TG 16:0_38:1

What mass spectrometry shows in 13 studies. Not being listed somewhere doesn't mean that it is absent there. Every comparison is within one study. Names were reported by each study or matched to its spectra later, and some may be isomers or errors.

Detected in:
blood plasma (Homo sapiens)  4 studies
blood serum (Bos taurus)  1 study
blood serum (Homo sapiens)  1 study
umbilical cord blood plasma (Homo sapiens)  1 study
MCF-7 cells (Homo sapiens)  1 study
T-47D cells (Homo sapiens)  1 study
A549 cells (Homo sapiens)  1 study
bone marrow-derived macrophages (Mus musculus)  1 study
blood plasma (Mus musculus)  1 study
liver (Mus musculus)  1 study
white adipose tissue (Myotis lucifugus)  1 study

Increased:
plasma of mice bearing A375 human melanoma xenografts | long-chain triglyceride ketogenic diet vs control diet | 2x (n=11)
plasma of mice bearing A375 human melanoma xenografts | LCT-MCT ketogenic diet vs control diet | 1.9x (n=10)
plasma of mice bearing WM3000 human melanoma xenografts | long-chain triglyceride ketogenic diet vs control diet | 2.2x (n=12)
plasma of mice bearing WM3000 human melanoma xenografts | LCT-MCT ketogenic diet vs control diet | 2.4x (n=12)
plasma of mice bearing WM47 human melanoma xenografts | long-chain triglyceride ketogenic diet vs control diet | 1.5x (n=7)
bone marrow-derived macrophages from male C57BL/6J mice | acetylated LDL preload vs untreated | 6.2x (n=4)
bone marrow-derived macrophages from male C57BL/6J mice | TLR2 ligand (48 h) vs untreated | 2.7x (n=4)
bone marrow-derived macrophages from male C57BL/6J mice | TLR3 ligand (48 h) vs untreated | 22x (n=4)
bone marrow-derived macrophages from male C57BL/6J mice | TLR4 ligand (48 h) vs untreated | 37x (n=4); this study has 5 more such comparisons
bone marrow-derived macrophages differentiated in culture from C57BL/6J mice | TLR2 ligand (24 h) vs untreated | 1.6x (n=4)
bone marrow-derived macrophages differentiated in culture from C57BL/6J mice | TLR3 ligand (24 h) vs untreated | 2.3x (n=4)
bone marrow-derived macrophages differentiated in culture from C57BL/6J mice | TLR4 ligand (24 h) vs untreated | 2.9x (n=4)
bone marrow-derived macrophages differentiated in culture from C57BL/6J mice | TLR9 ligand (24 h) vs untreated | 1.6x (n=4); this study has 5 more such comparisons
bone marrow-derived macrophages from C57BL/6J mice | TLR2 ligand (48 h) vs untreated, wild type | 3.6x (n=4)
bone marrow-derived macrophages from C57BL/6J mice | TLR3 ligand (48 h) vs untreated, wild type | 9.6x (n=3)
bone marrow-derived macrophages from C57BL/6J mice | TLR4 ligand (48 h) vs untreated, wild type | 16x (n=4)
bone marrow-derived macrophages from C57BL/6J mice | TLR2 ligand (48 h) vs untreated, TRIF knockout | 3.1x (n=4); this study has 2 more such comparisons
bone marrow-derived macrophages from C57BL/6J mice | TLR2 ligand (48 h) vs untreated | 3.2x (n=4)
bone marrow-derived macrophages from C57BL/6J mice | TLR3 ligand (48 h) vs untreated | 24x (n=4)
bone marrow-derived macrophages from C57BL/6J mice | TLR4 ligand (48 h) vs untreated | 18x (n=4)
bone marrow-derived macrophages from C57BL/6J mice | TLR7 ligand (48 h) vs untreated | 12x (n=4); this study has 2 more such comparisons
bone marrow-derived macrophages from C57BL/6J mice, wild-type | TLR3 ligand vs untreated | 8x (n=4)
bone marrow-derived macrophages from C57BL/6J mice, wild-type | TLR4 ligand vs untreated | 6.9x (n=4)
bone marrow-derived macrophages from C57BL/6J mice, wild-type | TLR4 ligand plus interferon-gamma vs untreated | 7.8x (n=4)
bone marrow-derived macrophages from C57BL/6J mice, IFNAR knockout | interferon-gamma vs untreated, in IFNAR knockout cells | 2x (n=4); this study has 2 more such comparisons
human MCF-7 breast cancer cells | giredestrant (7 days) vs DMSO | 1.5x (n=4)
human MCF-7 breast cancer cells | giredestrant (1 nM, 7 days) vs DMSO | 1.7x (n=4)
human MCF-7 breast cancer cells | palbociclib (200 nM, 7 days) vs DMSO | 2.5x (n=4)
human MCF-7 breast cancer cells | giredestrant plus palbociclib (7 days) vs DMSO | 4.7x (n=4)

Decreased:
human A549 lung cancer cells with doxycycline-inducible NRF2 shRNA and rescue construct | doxycycline vs no doxycycline, luciferase construct | 1.6x (n=4)
human T-47D breast cancer cells | giredestrant (1 nM, 7 days) vs DMSO | 2.1x (n=4)
human T-47D breast cancer cells | palbociclib (200 nM, 7 days) vs DMSO | 1.5x (n=4)
human T-47D breast cancer cells | giredestrant plus palbociclib (7 days) vs DMSO | 3.8x (n=4)